Title: rpsE (Small ribosomal subunit protein uS5) in Bacteroides thetaiotaomicron

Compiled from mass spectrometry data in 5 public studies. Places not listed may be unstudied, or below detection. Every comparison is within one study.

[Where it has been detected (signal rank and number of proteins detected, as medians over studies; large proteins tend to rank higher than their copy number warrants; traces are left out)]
- cultured cells	#120 of 1900 (4 studies, 44 to 440)
- cultured cells (Bacteroides thetaiotaomicron with Agathobacter rectalis)	#140 of 2000 (1 study)

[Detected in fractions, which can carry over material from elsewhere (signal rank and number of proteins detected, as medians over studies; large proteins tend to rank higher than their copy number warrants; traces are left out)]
- cultured cells, membranes	#92 of 3200 (1 study)

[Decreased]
- egg-white protein vs glucose as sole carbon source, in Bacteroides thetaiotaomicron VPI-5482 cultures in minimal medium: 1.8× (n=3)